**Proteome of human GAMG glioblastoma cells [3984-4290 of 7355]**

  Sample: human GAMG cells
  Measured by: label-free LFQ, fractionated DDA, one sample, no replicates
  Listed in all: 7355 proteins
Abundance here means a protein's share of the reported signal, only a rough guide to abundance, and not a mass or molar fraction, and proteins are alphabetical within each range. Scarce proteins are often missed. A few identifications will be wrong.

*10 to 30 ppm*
A8KAL2 (Golgin subfamily A member 5); ACBD5 (Acyl-CoA-binding domain-containing protein 5) [Q5T8D3]; ACBD6 (Acyl-CoA-binding domain-containing protein 6) [Q9BR61]; ACY1 (Aminoacylase-1) [Q03154]; AGFG2 (Arf-GAP domain and FG repeat-containing protein 2) [O95081]; AKAP17A (A-kinase anchor protein 17A) [Q02040]; AKT1 (RAC-alpha serine/threonine-protein kinase) [P31749]; AMDHD2 (N-acetylglucosamine-6-phosphate deacetylase) [Q9Y303]; ANK2 (Ankyrin-2) [Q01484]; ANO6 (Anoctamin-6) [Q4KMQ2]; AP1S1 (AP-1 complex subunit sigma-1A) [P61966]; ARAF (Serine/threonine-protein kinase A-Raf) [P10398]; ARGLU1 (Arginine and glutamate-rich protein 1) [Q9NWB6]; ARHGAP31 (Rho GTPase-activating protein 31) [Q2M1Z3]; ARHGEF28 (Rho guanine nucleotide exchange factor 28) [Q8N1W1]; ARPC1A (Actin-related protein 2/3 complex subunit 1A) [Q92747]; ATE1 (Arginyl-tRNA--protein transferase 1) [F5GXE4]; ATG2A (Autophagy-related protein 2 homolog A) [Q2TAZ0]; ATRIP (ATR-interacting protein) [Q8WXE1]; AURKA (Aurora kinase A) [O14965]; B4DM67 (cDNA FLJ59343, highly similar to Exportin-2); BCKDHB (2-oxoisovalerate dehydrogenase subunit beta, mitochondrial) [P21953]; BCL2L1 (Bcl-2-like protein 1) [Q07817]; BCL9L (B-cell CLL/lymphoma 9-like protein) [Q86UU0]; BIRC2 (Baculoviral IAP repeat-containing protein 2) [Q13490].
BNIP1 (Vesicle transport protein SEC20) [Q12981]; BOD1 (Biorientation of chromosomes in cell division protein 1) [Q96IK1]; BPGM (Bisphosphoglycerate mutase) [P07738]; BPTF (Bromodomain PHD finger transcription factor) [E9PE19]; BSDC1 (BSD domain-containing protein 1) [Q9NW68]; C15orf40 (UPF0235 protein C15orf40) [Q8WUR7]; CA8 (Carbonic anhydrase-related protein) [P35219]; CAPN2 (Calpain-2 catalytic subunit) [P17655]; CARS2 (Probable cysteine--tRNA ligase, mitochondrial) [Q9HA77]; CASP2 (Caspase-2) [P42575]; CASP6 (Caspase-6) [P55212]; CCDC9 (Coiled-coil domain-containing protein 9) [Q9Y3X0]; CCNH (Cyclin-H) [P51946]; CD82 (CD82 antigen) [P27701]; CDKAL1 (Threonylcarbamoyladenosine tRNA methylthiotransferase) [Q5VV42]; CEBPB (CCAAT/enhancer-binding protein beta) [P17676]; CENPM (Centromere protein M) [Q9NSP4]; CEP290 (Centrosomal protein of 290 kDa) [O15078]; CEP85L (Centrosomal protein of 85 kDa-like) [Q5SZL2]; CFAP298 (Cilia- and flagella-associated protein 298) [P57076]; CFAP36 (Cilia- and flagella-associated protein 36) [Q96G28]; CHEK1 (Serine/threonine-protein kinase Chk1) [O14757]; CHID1 (Chitinase domain-containing protein 1) [Q9BWS9]; CHST14 (Carbohydrate sulfotransferase 14) [Q8NCH0]; CHUK (Inhibitor of nuclear factor kappa-B kinase subunit alpha) [O15111].
CHURC1-FNTB (Protein farnesyltransferase subunit beta) [B4DL54]; CIAO3 (Cytosolic iron-sulfur assembly component 3) [Q9H6Q4]; CIZ1 (Cip1-interacting zinc finger protein) [Q9ULV3]; CMC1 (COX assembly mitochondrial protein homolog) [Q7Z7K0]; CNNM3 (Metal transporter CNNM3) [Q8NE01]; CNOT9 (CCR4-NOT transcription complex subunit 9) [Q92600]; COG8 (Conserved oligomeric Golgi complex subunit 8) [Q96MW5]; COMMD5 (COMM domain-containing protein 5) [Q9GZQ3]; COMMD9 (COMM domain-containing protein 9) [Q9P000]; CPSF4 (Cleavage and polyadenylation specificity factor subunit 4) [O95639]; CREBBP (CREB-binding protein) [Q92793]; CSNK1G3 (Casein kinase I isoform gamma-3) [Q9Y6M4]; CTDSPL2 (CTD small phosphatase-like protein 2) [Q05D32]; CYP20A1 (Cytochrome P450 20A1) [Q6UW02]; DCAF11 (DDB1- and CUL4-associated factor 11) [Q8TEB1]; DCTD (Deoxycytidylate deaminase) [P32321]; DCXR (L-xylulose reductase) [Q7Z4W1]; DDA1 (DET1- and DDB1-associated protein 1) [Q9BW61]; DDX49 (Probable ATP-dependent RNA helicase DDX49) [Q9Y6V7]; DENND10/DENND10P1 (DENN domain-containing protein 10) [Q8TCE6]; DLGAP4 (Disks large-associated protein 4) [Q9Y2H0]; DMAP1 (DNA methyltransferase 1-associated protein 1) [Q9NPF5]; DNAJC16 (DnaJ homolog subfamily C member 16) [Q9Y2G8]; DNAJC17 (DnaJ homolog subfamily C member 17) [Q9NVM6]; DNER (Delta and Notch-like epidermal growth factor-related receptor) [Q8NFT8].
DPAGT1 (UDP-N-acetylglucosamine--dolichyl-phosphate N-acetylglucosaminephosphotransferase) [Q9H3H5]; DPCD (Protein DPCD) [Q9BVM2]; DPYSL5 (Dihydropyrimidinase-related protein 5) [Q9BPU6]; ECT2 (Protein ECT2) [Q9H8V3]; ENPP1 (Ectonucleotide pyrophosphatase/phosphodiesterase family member 1) [P22413]; ERI1 (3'-5' exoribonuclease 1) [Q8IV48]; EVA1A (Protein eva-1 homolog A) [Q9H8M9]; EZH2 (Histone-lysine N-methyltransferase EZH2) [Q15910]; F4ZW66 (NF110b); FAM118B (Protein FAM118B) [Q9BPY3]; FAM177A1 (Protein FAM177A1) [Q8N128]; FAM210A (Protein FAM210A) [Q96ND0]; FBXO7 (F-box only protein 7) [Q9Y3I1]; FMNL3 (Formin-like protein 3) [Q8IVF7]; FOSL1 (Fos-related antigen 1) [P15407]; FOXK2 (Forkhead box protein K2) [Q01167]; FXN (Frataxin, mitochondrial) [Q16595]; FZD6 (Frizzled-6) [O60353]; GATB (Glutamyl-tRNA(Gln) amidotransferase subunit B, mitochondrial) [O75879]; GGCX (Vitamin K-dependent gamma-carboxylase) [A7YA96]; GLE1 (mRNA export factor GLE1) [Q53GS7]; GLIPR2 (Golgi-associated plant pathogenesis-related protein 1) [Q9H4G4]; GMPR2 (GMP reductase 2) [Q9P2T1]; GNPDA2 (Glucosamine-6-phosphate deaminase 2) [Q8TDQ7]; GSPT2 (Eukaryotic peptide chain release factor GTP-binding subunit ERF3B) [Q8IYD1].
GTF2A1 (Transcription initiation factor IIA subunit 1) [P52655]; GTF3C2 (General transcription factor 3C polypeptide 2) [Q8WUA4]; HARS2 (Histidine--tRNA ligase, mitochondrial) [P49590]; hCG_1994888 (Guanine nucleotide-binding protein subunit gamma) [A0A024R161]; HDAC3 (Histone deacetylase 3) [O15379]; HDAC7 (Histone deacetylase 7) [Q8WUI4]; HEATR6 (HEAT repeat-containing protein 6) [Q6AI08]; HERC1 (Probable E3 ubiquitin-protein ligase HERC1) [Q15751]; HIKESHI (Protein Hikeshi) [Q53FT3]; HMCES (Abasic site processing protein HMCES) [Q96FZ2]; HMG20A (High mobility group protein 20A) [Q9NP66]; HSD17B7 (3-keto-steroid reductase/17-beta-hydroxysteroid dehydrogenase 7) [P56937]; HSDL1 (Inactive hydroxysteroid dehydrogenase-like protein 1) [Q3SXM5]; IFIT3 (Interferon-induced protein with tetratricopeptide repeats 3) [O14879]; IFT74 (Intraflagellar transport protein 74 homolog) [Q96LB3]; IMPACT [A0A024RC24]; INTS6 (Integrator complex subunit 6) [Q9UL03]; ISCA2 (Iron-sulfur cluster assembly 2 homolog, mitochondrial) [Q86U28]; ITSN2 (Intersectin-2) [Q9NZM3]; KDM2A (Lysine-specific demethylase 2A) [Q9Y2K7]; KHDC4 (KH homology domain-containing protein 4) [Q7Z7F0]; KIFAP3 (Kinesin-associated protein 3) [Q92845]; KNSTRN (Small kinetochore-associated protein) [Q9Y448]; KRT2 (Keratin, type II cytoskeletal 2 epidermal) [P35908]; L3HYPDH (Trans-3-hydroxy-L-proline dehydratase) [Q96EM0].
LAPTM4A (Lysosomal-associated transmembrane protein 4A) [Q15012]; LARP4B (La-related protein 4B) [Q92615]; LCP1 (Plastin-2) [P13796]; LGMN (Legumain) [Q99538]; LRATD2 (Protein LRATD2) [Q96KN1]; LRCH4 (Leucine-rich repeat and calponin homology domain-containing protein 4) [O75427]; LRRC57 (Leucine-rich repeat-containing protein 57) [Q8N9N7]; MADD (MAP kinase-activating death domain protein) [Q8WXG6]; MALSU1 (Mitochondrial assembly of ribosomal large subunit protein 1) [Q96EH3]; MAP3K4 (Mitogen-activated protein kinase kinase kinase 4) [Q9Y6R4]; MAPK8 (Mitogen-activated protein kinase) [B5BUB8]; MAPK9 (Mitogen-activated protein kinase 9) [P45984]; MARCHF5 (E3 ubiquitin-protein ligase MARCHF5) [Q9NX47]; MBD2 (Methyl-CpG-binding domain protein 2) [Q9UBB5]; MCM3AP (Germinal-center associated nuclear protein) [O60318]; MED23 (Mediator of RNA polymerase II transcription subunit 23) [Q9ULK4]; MELK (Maternal embryonic leucine zipper kinase) [Q14680]; MFN2 (Mitofusin-2) [O95140]; MFSD10 (Major facilitator superfamily domain-containing protein 10) [Q14728]; MICALL2 (MICAL-like protein 2) [Q8IY33]; MIER1 (Mesoderm induction early response protein 1) [Q8N108]; MIOS (GATOR2 complex protein MIOS) [Q9NXC5]; MOSPD2 (Motile sperm domain-containing protein 2) [Q8NHP6]; MPDZ (Multiple PDZ domain protein) [O75970]; MRPL18 (Large ribosomal subunit protein uL18m) [Q9H0U6].
MRPL20 (Large ribosomal subunit protein bL20m) [Q9BYC9]; MRPL28 (Large ribosomal subunit protein bL28m) [Q13084]; MRPL32 (Large ribosomal subunit protein bL32m) [Q9BYC8]; MRPL45 (Large ribosomal subunit protein mL45) [Q9BRJ2]; MRPL55 (Large ribosomal subunit protein mL55) [Q7Z7F7]; MRPL57 (Large ribosomal subunit protein mL63) [Q9BQC6]; MRPS33 (Small ribosomal subunit protein mS33) [Q9Y291]; MSI2 (RNA-binding protein Musashi homolog 2) [Q96DH6]; MSRA (Mitochondrial peptide methionine sulfoxide reductase) [Q9UJ68]; MT-ATP8 (ATP synthase F(0) complex subunit 8) [P03928]; MT-CO1 (Cytochrome c oxidase subunit 1) [P00395]; MT-CO3 (Cytochrome c oxidase subunit 3) [P00414]; MT-ND5 (NADH-ubiquinone oxidoreductase chain 5) [P03915]; MTA1 (Metastasis-associated protein MTA1) [Q13330]; MTHFS (5-formyltetrahydrofolate cyclo-ligase) [P49914]; MTR (Methionine synthase) [Q99707]; MYD88 (Myeloid differentiation primary response protein MyD88) [Q99836]; NAA30 (N-alpha-acetyltransferase 30) [Q147X3]; NAXD (ATP-dependent (S)-NAD(P)H-hydrate dehydratase) [Q8IW45]; NEDD1 (Protein NEDD1) [Q8NHV4]; NIBAN1 (Protein Niban 1) [Q9BZQ8]; NKAP (NF-kappa-B-activating protein) [Q8N5F7]; NMT2 (Glycylpeptide N-tetradecanoyltransferase 2) [O60551]; NR2C2AP (Nuclear receptor 2C2-associated protein) [Q86WQ0]; NSRP1 (Nuclear speckle splicing regulatory protein 1) [Q9H0G5].
NUDT16L1 (Tudor-interacting repair regulator protein) [Q9BRJ7]; ORMDL2 (ORM1-like protein 2) [Q53FV1]; OSTC (Oligosaccharyltransferase complex subunit OSTC) [Q9NRP0]; PATJ (InaD-like protein) [Q8NI35]; PAXBP1 (PAX3- and PAX7-binding protein 1) [Q9Y5B6]; PBRM1 (Protein polybromo-1) [Q86U86]; PCBD1 (Pterin-4-alpha-carbinolamine dehydratase) [P61457]; PCIF1 (mRNA (2'-O-methyladenosine-N(6)-)-methyltransferase) [Q9H4Z3]; PDGFRB (Platelet-derived growth factor receptor beta) [P09619]; PDK1 ([Pyruvate dehydrogenase (acetyl-transferring)] kinase isozyme 1, mitochondrial) [Q15118]; PDK3 ([Pyruvate dehydrogenase (acetyl-transferring)] kinase isozyme 3, mitochondrial) [Q15120]; PDPR (Pyruvate dehydrogenase phosphatase regulatory subunit, mitochondrial) [Q8NCN5]; Pe7Fe14 (non-specific protein-tyrosine kinase) [W0S1J7]; PEX11B (Peroxisomal membrane protein 11B) [O96011]; PGM2L1 (Glucose 1,6-bisphosphate synthase) [Q6PCE3]; PHLDA2 (Pleckstrin homology-like domain family A member 2) [Q53GA4]; PIEZO1 (Piezo-type mechanosensitive ion channel component 1) [Q92508]; PLBD2 (Putative phospholipase B-like 2) [Q8NHP8]; PMS2 (Mismatch repair endonuclease PMS2) [P54278]; PNPLA2 (Patatin-like phospholipase domain-containing protein 2) [Q96AD5]; PODXL (Podocalyxin) [O00592]; POLR2D (DNA-directed RNA polymerase II subunit RPB4) [O15514]; PTPN14 (Tyrosine-protein phosphatase non-receptor type 14) [Q15678]; PXK (PX domain-containing protein kinase-like protein) [Q7Z7A4]; Q8WWH6 (Tumor antigen MAGE-N).
RAB22A (Ras-related protein Rab-22A) [Q9UL26]; RAB24 (Ras-related protein Rab-24) [Q969Q5]; RAB27B (Ras-related protein Rab-27B) [O00194]; RAB5A (Ras-related protein Rab-5A) [P20339]; RAB8B (Ras-related protein Rab-8B) [Q92930]; RABEP1 (Rab GTPase-binding effector protein 1) [Q15276]; RABEP2 (Rab GTPase-binding effector protein 2) [Q9H5N1]; RALGAPB (Ral GTPase-activating protein subunit beta) [Q86X10]; RANBP6 (Ran-binding protein 6) [O60518]; RAP1A (Ras-related protein Rap-1A) [P62834]; RBBP6 (E3 ubiquitin-protein ligase RBBP6) [Q7Z6E9]; RBM15B (Putative RNA-binding protein 15B) [Q8NDT2]; RBMS2 (RNA-binding motif, single-stranded-interacting protein 2) [Q15434]; RETREG2 (Reticulophagy regulator 2) [Q8NC44]; RINT1 (RAD50-interacting protein 1) [Q6NUQ1]; RNF113A (E3 ubiquitin-protein ligase RNF113A) [O15541]; RNF123 (E3 ubiquitin-protein ligase RNF123) [Q5XPI4]; RNGTT (mRNA-capping enzyme) [O60942]; ROMO1 (Reactive oxygen species modulator 1) [P60602]; RPF1 (Ribosome production factor 1) [Q9H9Y2]; RPTOR (Regulatory-associated protein of mTOR) [Q8N122]; RRM2B (Ribonucleoside-diphosphate reductase subunit M2 B) [Q7LG56]; RSBN1 (Lysine-specific demethylase 9) [Q5VWQ0]; RSBN1L (Lysine-specific demethylase RSBN1L) [Q6PCB5]; RXRB (Retinoic acid receptor RXR-beta) [P28702].
SAP130 (Histone deacetylase complex subunit SAP130) [Q9H0E3]; SARM1 (NAD(+) hydrolase SARM1) [Q6SZW1]; SCLY (Selenocysteine lyase) [Q96I15]; SCO2 (Protein SCO2 homolog, mitochondrial) [O43819]; SDC2 (Syndecan-2) [P34741]; SDSL (Serine dehydratase-like) [Q96GA7]; SEMA3C (Semaphorin-3C) [Q99985]; SEPTIN5 (Septin-5) [Q99719]; SEPTIN9 (Septin-9) [Q9UHD8]; SETD2 (Histone-lysine N-methyltransferase SETD2) [Q9BYW2]; SGPP1 (Sphingosine-1-phosphate phosphatase 1) [Q9BX95]; SGTB (Small glutamine-rich tetratricopeptide repeat-containing protein beta) [Q96EQ0]; SHOC2 (Leucine-rich repeat protein SHOC-2) [Q9UQ13]; SIRT5 (NAD-dependent protein deacylase sirtuin-5, mitochondrial) [Q9NXA8]; SKA1 (SKA complex subunit 1) [Q96BD8]; SLC12A9 (Solute carrier family 12 member 9) [Q9BXP2]; SLC30A1 (Proton-coupled zinc antiporter SLC30A1) [Q9Y6M5]; SLC35E1 (Solute carrier family 35 member E1) [Q96K37]; SMAD2 (Mothers against decapentaplegic homolog 2) [Q15796]; SMAP (Small acidic protein) [O00193]; SMG6 (Telomerase-binding protein EST1A) [Q86US8]; SMIM12 (Small integral membrane protein 12) [Q96EX1]; SMN1 (Survival motor neuron protein) [Q16637]; SNUPN (Snurportin-1) [O95149]; SNX18 (Sorting nexin-18) [Q96RF0].
SPCS1 (Signal peptidase complex subunit 1) [Q9Y6A9]; SSH3 (Protein phosphatase Slingshot homolog 3) [Q8TE77]; STAU2 (Double-stranded RNA-binding protein Staufen homolog 2) [Q9NUL3]; STRIP1 (Striatin-interacting protein 1) [Q5VSL9]; STX16 (Syntaxin-16) [O14662]; SUGP1 (SURP and G-patch domain-containing protein 1) [Q8IWZ8]; SUPT4H1 (Transcription elongation factor SPT4) [P63272]; SURF2 (Surfeit locus protein 2) [Q15527]; TAF5 (Transcription initiation factor TFIID subunit 5) [Q15542]; TARBP2 (RISC-loading complex subunit TARBP2) [Q15633]; TBC1D17 (TBC1 domain family member 17) [Q9HA65]; TBC1D4 (TBC1 domain family member 4) [O60343]; TDP2 (Tyrosyl-DNA phosphodiesterase 2) [O95551]; TEX2 (Testis-expressed protein 2) [Q8IWB9]; TGFB1I1 (Transforming growth factor beta-1-induced transcript 1 protein) [O43294]; THOC7 (THO complex subunit 7) [Q6I9Y2]; TIMELESS (Protein timeless homolog) [Q9UNS1]; TIMM9 (Mitochondrial import inner membrane translocase subunit Tim9) [Q9Y5J7]; TIMMDC1 (Complex I assembly factor TIMMDC1, mitochondrial) [Q9NPL8]; TJAP1 (Tight junction-associated protein 1) [Q5JTD0]; TMEM11 (Transmembrane protein 11, mitochondrial) [P17152]; TMEM38B (Trimeric intracellular cation channel type B) [Q9NVV0]; TMEM41A (Transmembrane protein 41A) [Q96HV5]; TMEM70 (Transmembrane protein 70, mitochondrial) [Q9BUB7]; TNFRSF21 (Tumor necrosis factor receptor superfamily member 21) [O75509].
TOLLIP (Toll-interacting protein) [Q9H0E2]; TOMM6 (Mitochondrial import receptor subunit TOM6 homolog) [Q96B49]; TOR3A (Torsin-3A) [Q9H497]; TOX4 (TOX high mobility group box family member 4) [O94842]; TRMT5 (tRNA (guanine(37)-N(1))-methyltransferase) [Q32P41]; TSEN34 (tRNA-splicing endonuclease subunit Sen34) [Q9BSV6]; TTC5 (Tetratricopeptide repeat protein 5) [Q8N0Z6]; TTI2 (TELO2-interacting protein 2) [Q6NXR4]; TUBGCP4 (Gamma-tubulin complex component 4) [Q9UGJ1]; TUFT1 (Tuftelin) [Q9NNX1]; TXNL4A (Thioredoxin-like protein 4A) [P83876]; UBE2B (Ubiquitin-conjugating enzyme E2 B) [P63146]; UBE2Q1 (Ubiquitin-conjugating enzyme E2 Q1) [Q7Z7E8]; UBE2R2 (Ubiquitin-conjugating enzyme E2 R2) [Q712K3]; UIMC1 (BRCA1-A complex subunit RAP80) [Q96RL1]; VAMP5 (Vesicle-associated membrane protein 5) [O95183]; VANGL1 (Vang-like protein 1) [Q8TAA9]; VPS13D (Intermembrane lipid transfer protein VPS13D) [Q5THJ4]; WDR4 (tRNA (guanine-N(7)-)-methyltransferase non-catalytic subunit WDR4) [P57081]; WDR48 (WD repeat-containing protein 48) [Q8TAF3]; WIPF2 (WAS/WASL-interacting protein family member 2) [Q8TF74]; WIPI2 (WD repeat domain phosphoinositide-interacting protein 2) [Q9Y4P8]; XPO6 (Exportin-6) [Q96QU8]; YIF1B (Protein YIF1B) [Q5BJH7]; ZC2HC1A (Zinc finger C2HC domain-containing protein 1A) [Q96GY0].
ZDHHC5 (Palmitoyltransferase ZDHHC5) [Q9C0B5]; ZFX (Zinc finger X-chromosomal protein) [P17010]; ZFYVE19 (Abscission/NoCut checkpoint regulator) [Q96K21]; ZNF346 (Zinc finger protein 346) [Q9UL40]; ZNF593 (Zinc finger protein 593) [O00488]; ZNF706 (Zinc finger protein 706) [Q9Y5V0]; ZNG1B (Zinc-regulated GTPase metalloprotein activator 1B) [Q8IUF1].